Mycolicibacterium smegmatis pheS – Phenylalanine--tRNA ligase alpha subunit

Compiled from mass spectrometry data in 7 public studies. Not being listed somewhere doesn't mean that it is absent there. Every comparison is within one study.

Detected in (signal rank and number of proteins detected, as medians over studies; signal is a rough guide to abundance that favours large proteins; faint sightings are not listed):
- cultured cells	rank 420 of 3200 (6 studies, 230 to 680)

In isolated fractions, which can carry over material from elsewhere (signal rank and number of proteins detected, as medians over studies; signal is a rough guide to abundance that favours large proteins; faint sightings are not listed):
- cultured cells, soluble fraction	rank 240 of 1600 (1 study)
- cultured cells, ribosomes	rank 760 of 3100 (1 study)